## Muellerian-inhibiting factor (AMH), Bos taurus

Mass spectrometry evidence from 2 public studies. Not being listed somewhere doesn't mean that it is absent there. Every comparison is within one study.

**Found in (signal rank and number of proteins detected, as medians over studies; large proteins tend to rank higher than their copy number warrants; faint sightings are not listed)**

- testis — rank 1000 of 4400 (1 study)

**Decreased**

- heat inactivation after EV depletion vs no heat inactivation — small extracellular vesicles isolated by ultracentrifugation from foetal bovine serum — 1.9× (n=3)
- heat inactivation after EV depletion vs heat inactivation before EV depletion — small extracellular vesicles isolated by ultracentrifugation from foetal bovine serum — 2.2× (n=3)